Glycine max Sm domain-containing protein (C6SWG5)

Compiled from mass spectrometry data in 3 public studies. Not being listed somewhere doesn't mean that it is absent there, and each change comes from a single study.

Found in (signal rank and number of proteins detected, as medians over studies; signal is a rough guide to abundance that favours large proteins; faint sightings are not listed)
leaf	no. 1600 of 7200 (1 study)
seed	no. 1300 of 3500 (1 study)
alternative protein food	no. 1900 of 4300 (1 study)